# Escherichia coli chbA – PTS system N,N'-diacetylchitobiose-specific EIIA component [P69791]

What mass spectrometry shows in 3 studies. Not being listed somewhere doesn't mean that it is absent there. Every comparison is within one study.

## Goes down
• nitroxoline-resistant mutant M1 vs wild type [Escherichia coli ATCC 25922 grown to early stationary phase in Mueller-Hinton broth]: 2.5x (n=4)
• nitroxoline-resistant mutant M7 vs wild type [Escherichia coli ATCC 25922 grown to early stationary phase in Mueller-Hinton broth]: 1.8x (n=4)
• nitroxoline-resistant mutant M10 vs wild type [Escherichia coli ATCC 25922 grown to early stationary phase in Mueller-Hinton broth]: 2.5x (n=4)
• corramycin (0.125x MIC) vs DMSO [Escherichia coli ATCC 25922 cells grown in LB to early stationary phase]: 2.5x (n=4)

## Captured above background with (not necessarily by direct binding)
• RpoB-SPA pull-down vs untagged K12 mock pull-down [anti-FLAG pull-downs from Escherichia coli K12 lysate with TEV elution]: quantified only in RpoB bait (n=3, technical repeats)